Title: POL5 rDNA transcriptional regulator POL5, Saccharomyces cerevisiae

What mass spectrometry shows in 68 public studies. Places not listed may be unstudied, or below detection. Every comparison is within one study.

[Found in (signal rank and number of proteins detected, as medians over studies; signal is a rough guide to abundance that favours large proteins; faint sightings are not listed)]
cultured cells  rank 1100 of 3400 (60 studies, middle half 870 to 1500)

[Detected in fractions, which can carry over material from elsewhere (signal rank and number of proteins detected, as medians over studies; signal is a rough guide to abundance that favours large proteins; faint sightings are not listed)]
cultured cells, ribosomes  rank 190 of 1900 (1 study)
cultured cells, pellet fraction (high molecular weight complexes)  rank 150 of 830 (1 study)
cultured cells, chromatin  rank 470 of 4300 (2 studies, 350 to 580)
cultured cells, crude membranes  rank 440 of 3500 (1 study)
cultured cells, 78,000 g pellet  rank 430 of 2800 (1 study)
cultured cells, 24,000 g pellet  rank 590 of 3400 (1 study)
cultured cells, vacuoles  rank 480 of 2100 (1 study)
cultured cells, nucleus  rank 660 of 3400 (1 study)
cultured cells, insoluble fraction  rank 720 of 3200 (2 studies, 560 to 870)
cultured cells, mitochondria  rank 740 of 3000 (1 study)
cultured cells, 12,000 g pellet  rank 860 of 3600 (1 study)
cultured cells, carbonate-washed membranes  rank 840 of 2900 (1 study)

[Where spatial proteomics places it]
nucleus  yeast cells

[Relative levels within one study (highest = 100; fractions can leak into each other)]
fractions of cultured cells: crude membranes 100, whole 72, carbonate-washed membranes 57, ER membranes, Rtn1 immunoisolation 54
fractions of cultured cells: 78,000 g pellet 100, 24,000 g pellet 81, 12,000 g pellet 58, 1,000 g pellet 42, down to cytosol 30

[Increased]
2 h recovery vs YPE growth, wild type [Saccharomyces cerevisiae cells]: 1.9x (n=3)
tif51A-3 eIF5A mutant vs wild-type, both at 25°C [Saccharomyces cerevisiae BY4741 cells grown in YPD]: 1.9x (n=3)

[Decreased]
46 °C for 10 min vs 25 °C [soluble fraction of Saccharomyces cerevisiae cultures]: 5.9x (n=3)
desiccated and rehydrated soluble fraction vs total lysate [clarified lysate of Saccharomyces cerevisiae BY4742 cells from log-phase culture]: 1.5x (n=3)
ethanol vs glucose as carbon source, wild type [Saccharomyces cerevisiae cells]: 1.8x (n=4)

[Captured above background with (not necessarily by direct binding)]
UV-crosslinked photoreactive cholesterol pull-down vs non-crosslinked control [cytosol fraction of Saccharomyces cerevisiae enriched for sterol-binding proteins, captured with photoreactive clickable cholesterol]: 2.1x (n=4)
Dhh1-TAP pull-down vs total extract [TAP-tag purifications from Saccharomyces cerevisiae cells vs total protein extract of Saccharomyces cerevisiae cells]: 6x (n=3)

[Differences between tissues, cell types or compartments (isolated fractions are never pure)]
pellet vs supernatant fraction, unstressed [high-speed sedimentation fractions of cross-linked lysate of Saccharomyces cerevisiae cells expressing Myc-tagged Tpk3]: 17x higher (n=3)